== Arhgap20 (Rho GTPase-activating protein 20), Mus musculus [Q6IFT4] ==

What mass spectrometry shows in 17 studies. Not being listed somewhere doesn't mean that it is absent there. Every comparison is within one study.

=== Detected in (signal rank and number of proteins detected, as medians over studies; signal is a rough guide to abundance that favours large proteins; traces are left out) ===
* cerebral cortex | no. 3500 of 7500 (2 studies, 2200 to 4700)
* brain | no. 4100 of 7600 (5 studies, 2000 to 5000)
* hippocampus | no. 4600 of 8400 (1 study)
* NIH-3T3 cells | no. 3800 of 5700 (1 study)
* cerebellum | no. 4000 of 6000 (2 studies, 3600 to 4300)
* testis | no. 4900 of 8900 (2 studies, 3500 to 6400)
* cortical neurons | no. 5100 of 8600 (1 study)
* primary neurons | no. 6000 of 9200 (1 study)

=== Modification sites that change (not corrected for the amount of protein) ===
* S46 phosphorylation (Q6IFT4): pilocarpine-induced status epilepticus vs mock treatment, both 4 h after, diazepam given to both — hippocampus of adult male C57BL/6N mice — 1.3-fold lower (n=4)
* S704 phosphorylation (Q6IFT4): pilocarpine-induced status epilepticus vs mock treatment, both 24 h after, diazepam given to both — hippocampus of adult male C57BL/6N mice — 1.4-fold lower (n=4)
* S761 phosphorylation (Q6IFT4): pilocarpine-induced status epilepticus vs mock treatment, both 4 h after, diazepam given to both — hippocampus of adult male C57BL/6N mice — 1.5-fold lower (n=4)
* S828 phosphorylation (Q6IFT4): TrkC D240A;D242A knock-in vs wild type — cortex of 4-6 week-old mice — 1.7-fold lower (n=4)